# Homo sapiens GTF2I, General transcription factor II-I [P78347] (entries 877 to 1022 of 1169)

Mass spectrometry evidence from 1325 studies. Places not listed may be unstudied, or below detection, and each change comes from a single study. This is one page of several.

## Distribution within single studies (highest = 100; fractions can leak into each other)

- Hep3B cells 100, HuH-1 cells 92, Huh7 cells 79, PH5CH cells 78, down to HLF cells 30
- NCI-H1975 cells culture medium 100, NCI-H23 cells culture medium 51, NCI-H1437 cells culture medium 48
- SH-SY5Y cells 100, NLF cells 41, NBL-S cells 35
- GIN8 cells 100, GIN31 cells 83, GIN28 cells 53, astrocytes 15
- GIN8 cells membranes 100, GIN31 cells membranes 92, GIN28 cells membranes 42, astrocytes membranes 23
- PANC-1 cells 100, PANC-1 and stellate cell co-culture 90, pancreatic stellate cells 29
- KURAMOCHI cells 100, IGROV1 cells 76, OVSAHO cells 67, CaOV3 cells 65, down to JHOC-5 cells 23
- fractions of neural stem cells: nucleus 100, whole 42, cytosol 30
- NOMO-1 cells 100, MOLM-16 cells 75, K562 cells 33

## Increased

- human 22Rv1 prostate cancer cells vs human RWPE-1 benign prostate epithelial cells | 22Rv1 prostate cancer cells vs benign RWPE-1 cells, both in MEM | 1.9× (n=3)
- human A431 epidermoid carcinoma cells | gefitinib (48 h) vs untreated, both with control siRNA | 1.5× (n=3)
- human A431 epidermoid carcinoma cells | gefitinib (48 h) vs untreated, both with BCL6 siRNA | 1.8× (n=3)
- primary human brain astrocytes cultured from healthy cortical tissue | HIV-1 and SARS-CoV-2 co-infection vs mock | 1.4× (n=3)
- colon tissue from colorectal cancer patients | colorectal cancer tumor vs adjacent normal tissue | 1.6× (n=45)
- colorectal adenocarcinoma tissue of colorectal cancer patients vs colonic mucosa of colorectal cancer patients | colorectal adenocarcinoma vs matched benign colonic mucosa | 1.8× (n=15)
- laser-microdissected epithelial cells from human fallopian tube lesions and high-grade serous carcinoma | STIL vs FOXJ1-negative epithelium | 1.5× (n=8)
- laser-microdissected epithelial cells from human fallopian tube lesions and high-grade serous carcinoma | invasive carcinoma vs FOXJ1-negative epithelium | 2× (n=6)
- human HaCaT keratinocyte cells transduced with lentiviral shRNA | filaggrin shRNA knockdown vs scrambled shRNA control | 1.5× (n=4)
- crude chromatin fraction of human HEK293 cells | heat shock vs control | 4.6× (n=3)
- crude chromatin fraction of human HEK293 cells | heat shock followed by recovery vs control | 2.9× (n=3)
- hepatic progenitor cells (day 9 of differentiation) derived from human embryonic stem cells | HNF4A DNA-binding domain deletion vs wild type, at day 9 | 14× (n=4)
- immature hepatocytes (day 16 of differentiation) derived from human embryonic stem cells | HNF4A DNA-binding domain deletion vs wild type, at day 16 | 1.9× (n=4)
- polysomes isolated from human Huh7 cells | poliovirus (3 h) vs mock | 6.5× (n=3)
- polysomes isolated from human Huh7 cells | poliovirus (4 h) vs mock | 4.2× (n=3)
- human induced pluripotent stem cells 201B7 vs human dermal fibroblasts HDF1388 in culture | iPSC 201B7 vs parental dermal fibroblasts | 5.3× (n=3)
- human NGN3-inducible iPSC-derived neurons (NGN3m line) differentiated in culture | day 5 vs day 3 of doxycycline-induced NGN3 differentiation | 2.9× (n=3)
- human Jurkat T cells | activation for 6 h vs unstimulated | 1.6× (n=3)
- liver tissue from patients with hepatocellular carcinoma | hepatocellular carcinoma tumor vs adjacent non-tumor tissue | 1.7× (n=124)
- formalin-fixed paraffin-embedded liver tissue from patients with hepatocellular carcinoma | lymphocyte-rich hepatocellular carcinoma vs adjacent normal tissue | 2.2× (n=13)
- human MDA-MB-231 triple-negative breast cancer cells | radioresistant vs parental (radiosensitive) | 1.5× (n=3)
- mitochondria isolated from COX4I1-knockout human MOLM-13 leukemia cells | wild-type COX4I1 cDNA vs empty vector | 1.3× (n=3)
- monocyte-derived myeloid cells from healthy human blood donors | CAF-induced MDSC vs immature dendritic cells | 2.6× (n=3)
- formalin-fixed paraffin-embedded pancreas tissue from people | acinar cell carcinoma vs normal | 2.3× (n=9)
- formalin-fixed paraffin-embedded pancreas tissue from people | pancreatoblastoma vs normal | 2.7× (n=9)
- laser-microdissected grey matter of temporal cortex from human post-mortem brain | semantic dementia vs non-demented controls | 1.5× (n=22)
- culture supernatant of human THP-1 cells | TNF plus cycloheximide (24 h) vs before treatment | 1.7× (n=4)
- culture supernatant of human U937 cells | TNF plus Smac mimetic plus IDN-6556 (3 h) vs untreated | 2.3× (n=4)

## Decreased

- human A375 melanoma cells | tunicamycin vs untreated, in parental cells | 3.5× (n=3, technical repeats)
- human cerebral organoids derived from stem cells | day 70 vs day 0 of differentiation | 1.5× (n=4)
- human cerebral organoids derived from stem cells | day 120 vs day 0 of differentiation | 1.7× (n=4)
- choroid plexus organoids grown from a human stem cell line | 1% O2 for 24 h then 24 h normoxia vs healthy normoxia | 1.6× (n=9)
- differentiated epithelial cells of human colon organoids grown in vitro vs stem cells of human colon organoids grown in vitro | differentiated cells vs stem cells | 1.7× (n=3)
- colorectal cancer patient-derived organoid cells expanded in culture | interferon gamma (600 ng/ml, 48 h) vs DMSO vehicle control | 1.6× (n=3)
- cortical neurons differentiated from human induced pluripotent stem cells vs neural progenitor cells differentiated from human induced pluripotent stem cells | neurons vs neural progenitor cells | 1.9× (n=6)
- 10-week cortical organoids differentiated from human induced pluripotent stem cells vs human induced pluripotent stem cells (UCLiOO017-A-1 line) | cortical organoids (IDMA medium) vs undifferentiated iPSCs | 2.1× (n=3)
- 10-week cortical organoids differentiated from human induced pluripotent stem cells vs human induced pluripotent stem cells (UCLiOO017-A-1 line) | cortical organoids (BrainPhys medium) vs undifferentiated iPSCs | 3.5× (n=3)
- cultured human cells | covalent PIN1 inhibitor CL41 vs DMSO | 1.3× (n=2)
- secreted proteins in conditioned medium of cultured human cells | STM METTL3 inhibitor vs DMSO | 1.4× (n=4)
- cultured human cells | STM METTL3 inhibitor vs DMSO | 1.4× (n=4)
- human neocortex-derived neuroepithelial stem cell cultures | 90 days of differentiation vs undifferentiated stem cells | 1.5× (n=3)
- human DU145 prostate cancer cells | menadione vs untreated | 1.6× (n=4)
- embryoid bodies differentiated from human HS980 embryonic stem cells vs human HS980 embryonic stem cells | embryoid body differentiation vs undifferentiated stem cells | 1.4× (n=3)
- pan-cytokeratin-positive keratinocytes laser-microdissected from FFPE skin biopsies of people | toxic epidermal necrolysis vs healthy skin | 1.7× (n=5)
- FACS-sorted erythroid cells from in vitro differentiation of human CD34+ hematopoietic stem and progenitor cells | orthochromatic stage vs polychromatophilic stage | 2.2× (n=4)
- esophageal biopsies from humans | Barrett's esophagus vs normal esophagus | 6.8× (n=5)
- patient-derived GNS166 glioma stem cells | 5 µM DDI199 (48 h) vs untreated | 4.2× (n=3)
- patient-derived GNS166 glioma stem cells cultured as adherent neural stem cell cultures | 5 µM FRB44 vs untreated | 2.7× (n=4)
- patient-derived GNS166 glioma stem cells cultured as adherent neural stem cell cultures | 5 µM FRB56 vs untreated | 3× (n=4)
- human HCT116 cells with auxin-inducible degron-tagged UPF1 | auxin-induced UPF1 depletion (24 h) vs DMSO | 1.6× (n=4)
- lysosomes purified from human HEK293T cells | LYSET knockout vs wild type | 2.4× (n=3)
- CD34-positive hematopoietic stem cells from mobilized peripheral blood of healthy donors, expanded in vitro | 14 days on 2D polystyrene vs day 0 | 1.6× (n=4)
- CD34-positive hematopoietic stem cells from mobilized peripheral blood of healthy donors, expanded in vitro | 14 days on 3D PDMS scaffolds vs day 0 | 1.6× (n=4)
- human induced pluripotent stem cells undergoing hepatogenic differentiation | day 12 of hepatogenic differentiation vs day 0 undifferentiated | 4.1× (n=4)
- human induced pluripotent stem cells undergoing hepatogenic differentiation | day 12 of HC3X differentiation vs day 0 undifferentiated | 4.2× (n=4)
- human HT29 colorectal cancer cells | PHD2 and GSTP1 double knockout vs control | 1.7× (n=3)
- human hTERT RPE-1 retinal pigment epithelial cells | ionizing radiation-induced senescence vs proliferating cells | 2.1× (n=4)
- NP-40-insoluble fraction of human IMR90 lung fibroblasts | replicative senescent vs proliferative | 1.6× (n=4)
- proliferative early-passage human IMR90 lung fibroblasts | Inflachromene (5 days) vs untreated | 2× (n=3)
- induced hepatocytes differentiated from human iPSCs in culture vs human induced pluripotent stem cells | induced hepatocytes vs iPSCs, both control | 3.8× (n=5)
- human hiPSC-derived Ngn2-induced neurons vs human hiPSCs | Ngn2-induced neurons (18 days) vs hiPSCs | 2.3× (n=2)
- H9 human embryonic stem cells differentiating into induced neurons by NGN2 induction | day 1 vs day 0 of neuronal differentiation | 1.5× (n=2)
- H9 human embryonic stem cells differentiating into induced neurons by NGN2 induction | day 2 vs day 0 of neuronal differentiation | 1.6× (n=2)
- H9 human embryonic stem cells differentiating into induced neurons by NGN2 induction | day 4 vs day 0 of neuronal differentiation | 1.5× (n=2)
- H9 human embryonic stem cells differentiating into induced neurons by NGN2 induction | day 8 vs day 0 of neuronal differentiation | 1.4× (n=2); this study has 2 more such comparisons
- human iPSC-derived NGN2-induced glial-free excitatory neurons (igNeurons) differentiated from iPSCs | 9 days of differentiation vs undifferentiated iPSCs | 2.5× (n=3)
- human iPSC-derived NGN2-induced glial-free excitatory neurons (igNeurons) differentiated from iPSCs | day 40 neurons vs undifferentiated iPSCs | 5.8× (n=3)
- human iPSC-derived cells carrying doxycycline-inducible NGN2, cultured feeder-free | day 7 of neuronal induction vs undifferentiated iPSCs | 1.8× (n=3)
- human iPSC-derived cells carrying doxycycline-inducible NGN2, cultured feeder-free | day 14 of neuronal induction vs undifferentiated iPSCs | 1.7× (n=3)
- human iPSC-derived endothelial cells vs human induced pluripotent stem cells | iPSC-derived endothelial cells (day 21) vs undifferentiated iPSCs | 6× (n=3)
- human induced pluripotent stem cells differentiated into keratinocytes in culture | day 17 of differentiation vs day 0 | 2.4× (n=5)
- macrophages differentiated from human induced pluripotent stem cells | IFNγ plus LPS vs IL-4 (48 h) | 1.5× (n=3)
- human KOLF2.1J iPSCs differentiated into neurons in culture | day 10 of neuronal differentiation vs undifferentiated iPSCs | 1.8× (n=5)
- human KOLF2.1J iPSCs differentiated into neurons in culture | day 14 of neuronal differentiation vs undifferentiated iPSCs | 2.1× (n=5)
- human KOLF2.1J iPSCs differentiated into neurons in culture | day 21 of neuronal differentiation vs undifferentiated iPSCs | 2.1× (n=5)
- human KOLF2.1J iPSCs differentiated into neurons in culture | day 28 of neuronal differentiation vs undifferentiated iPSCs | 2.5× (n=5)
- human NGN3-inducible iPSC-derived neurons (NGN3m line) differentiated in culture | day 1 vs day 0 of doxycycline-induced NGN3 differentiation | 2.1× (n=3)
- human NGN3-inducible iPSC-derived neurons (NGN3m line) differentiated in culture | day 3 vs day 0 of doxycycline-induced NGN3 differentiation | 2.9× (n=3)
- human Ff-I01 iPSCs differentiated into hepatocyte-like cells in 2D culture | day 4 of differentiation vs day 0 iPSCs | 2.1× (n=2)
- human Ff-I01 iPSCs differentiated into hepatocyte-like cells in 2D culture | day 7 of differentiation vs day 0 iPSCs | 1.9× (n=3)
- human Ff-I01 iPSCs differentiated into hepatocyte-like cells in 2D culture | day 9 of differentiation vs day 0 iPSCs | 1.7× (n=3)
- human Ff-I01 iPSCs differentiated into hepatocyte-like cells in 2D culture | day 11 of differentiation vs day 0 iPSCs | 2× (n=3); this study has 3 more such comparisons
- human jejunal enteroids derived from adult stem cells | apical-out suspension culture vs Matrigel culture, both in differentiation medium for 6 days | 2.5× (n=4)
- NP-40-soluble proteins of human K562 cells | heat shock (0 h recovery) vs mock shock | 2.6× (n=3)
- NP-40-soluble proteins of human K562 cells | heat shock (1 h recovery) vs mock shock | 2.1× (n=3)
- NP-40-soluble proteins of human K562 cells | heat shock (2 h recovery) vs mock shock | 2.1× (n=3)
- NP-40-soluble proteins of human K562 cells | heat shock (3 h recovery) vs mock shock | 1.9× (n=3)
- lysosomes isolated by Lyso-IP from human K562 CRISPRi cells (total lysosomal extract) | ATP6V1E1 knockdown vs non-targeting control | 2.5× (n=3)
- human K562 chronic myeloid leukemia cells and their imatinib-resistant derivative ImR | imatinib-resistant ImR vs parental K562, both drug-free | 1.4× (n=4)
- membrane proteins from human lung adenocarcinoma cell lines | CL1-5 cell line vs CL1-0 cell line | 6.4× (n=3)
- laser-microdissected cells from FFPE lymph node tissue of a patient with composite lymphoma | classical Hodgkin lymphoma cells vs germinal centre B cells | 2× (n=4, technical repeats)
- human MCF7 breast cancer cells | long-term estrogen-deprived (LTED) vs parental, both serum-starved and unstimulated | 1.6× (n=3)
- human MCF7 breast cancer cells | long-term estrogen-deprived (LTED) cells in their own estrogen-free medium vs parental cells in normal medium | 1.5× (n=3)
- human MDA-MB-231 breast cancer cells | palbociclib (7 days) vs DMSO, in serum-containing medium | 1.6× (n=2)
- human MDA-MB-231 breast cancer cells | palbociclib (7 days) vs DMSO, serum-free medium for the last 24 h | 1.6× (n=3)
- serum-free culture medium of human MDA-MB-231 breast cancer cells | palbociclib (7 days) vs DMSO | 1.5× (n=3)
- human MDA-MB-435 cells | CPYPP (10 µM, 24 h) vs untreated | 1.5× (n=2)
- WHO grade I meningioma tumour tissue from patients | formalin-fixed paraffin-embedded vs fresh frozen preservation | 3.4× (n=8)
- human MO3.13 oligodendroglial cell line | PMA vs untreated | 1.5× (n=3)
- primary human myotubes differentiated in culture from skeletal muscle myoblasts in serum-free medium | day 10 vs day 1 of differentiation, with IGF1 | 2.1× (n=4)
- human NCI-H1944 lung adenocarcinoma cells | IFN-γ (48 h) vs no IFN-γ, both with negative control siRNA | 1.4× (n=3)
- human NCI-H1944 lung adenocarcinoma cells | IFN-γ (48 h) vs no IFN-γ, both with PTP4A1 siRNA | 1.5× (n=3)
- human OMM2.5 uveal melanoma cells expressing Cas9 with a doxycycline-inducible CDS2 sgRNA | doxycycline-induced CDS2 knockout vs DMSO vehicle | 1.3× (n=3)
- human high-grade serous ovarian cancer cells | BCL2 inhibitor (72 h) vs DMSO | 1.6× (n=3)
- human ReNcell neural stem cells differentiated into neurons | day 8 vs day 0 of neuronal induction, 2D culture | 1.4× (n=2)
- human ReNcell neural stem cells differentiated into neurons | day 18 vs day 0 of neuronal induction, 2D culture | 1.3× (n=2)
- human RPE1 cells arrested in G1 with palbociclib | palbociclib 6 days vs 2 days | 1.4× (n=3)
- in vitro differentiated human SGBS adipocytes | 10 µM TBBPA vs DMSO (4 days) | 1.8× (n=4)
- in vitro differentiated human SGBS adipocytes | 10 µM TCBPA vs DMSO (4 days) | 1.6× (n=4)
- in vitro differentiated human SGBS adipocytes | 10 µM TBBPA vs DMSO (8 days) | 3.6× (n=4)
- in vitro differentiated human SGBS adipocytes | 10 µM TCBPA vs DMSO (8 days) | 1.9× (n=4)
- human SH-SY5Y neuroblastoma cells | retinoic acid then retinoic acid plus TPA in 3% FBS for 6 days vs undifferentiated | 2× (n=3)
- human SH-SY5Y neuroblastoma cells | differentiation for 10 days vs undifferentiated, wild type | 2.1× (n=3)
- human SKBR3 cells | 10-fold excess cysteine vs complete medium (24 h) | 1.9× (n=3)
- human SKOV3-IP1 ovarian cancer cells | 500 nM decitabine vs untreated | 2× (n=3)
- human SUM159 breast cancer cells | MZ1-resistant vs parental | 1.9× (n=4)
- PMA-differentiated human THP-1 macrophages vs human THP-1 cells | PMA-differentiated M0 macrophages vs undifferentiated THP-1 monocytes | 1.8× (n=3)
- human VL-17A cells (HepG2 derivative overexpressing alcohol dehydrogenase and CYP2E1) | 100 mM ethanol for 48 h vs untreated | 1.8× (n=5)
- human WI-38 fibroblast cells | aging vs control | 2.2×

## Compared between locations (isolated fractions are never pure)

- Homo sapiens | embryonal carcinoma cells vs foreskin fibroblasts | 6.3× higher (n=3)
- guanidine-HCl extracts of thoracic aortic aneurysm tissue from patients | heparin cation exchange peak vs protein extract | 30× higher (n=4)
- archival FFPE triple-negative breast cancer tissue, laser-microdissected cellular neighborhoods | immune-enriched vs tumor-enriched cellular neighborhood | 2.6× lower (n=4)
- Homo sapiens CD4+ T cells | nucleus vs cytosol, resting cells | 3× higher (n=3)
- Homo sapiens | CD8+ T cells vs B cells | 2.4× lower (n=4)
- Homo sapiens cultured cells | nucleus vs cytoplasm in mock-infected cells | 15× higher (n=4)
- Homo sapiens | cultured fibroblasts vs cultured keratinocytes | 2× lower (n=5)
- Homo sapiens | embryonic stem cells vs foreskin fibroblasts | 14× higher (n=3)
- laser-capture microdissected formalin-fixed lung tissue from humans | epithelium overlying fibroblastic foci vs IPF alveoli | 4.2× higher (n=11)
- Homo sapiens | fibroblasts vs embryonic stem cells | 1.6× lower (n=3)
- Homo sapiens | fibroblastic focus vs adjacent alveoli | 2.4× lower (n=6)
- Homo sapiens | fibroblasts vs iPSCs | 2.2× lower (n=3)
- Homo sapiens | foreskin fibroblasts vs H9 embryonic stem cells | 1.7× lower (n=3)
- Homo sapiens | foreskin fibroblasts vs HS980 embryonic stem cells | 1.9× lower (n=3)
- Homo sapiens foreskin fibroblasts | nuclear vs cytoplasmic fraction, mock-infected | 2.2× higher (n=3)
- Homo sapiens | HCT116 vs HCT15 cells, both with BSA vehicle | quantified only in HCT116 BSA (n=6)
- Homo sapiens HEK293F cells | nuclear fraction vs cytoplasmic fraction | 8.4× higher (n=4)
- human HEK293T cells expressing cleavable epitope-tagged REEP5 | microsomes vs cell lysate | 1.5× lower (n=3)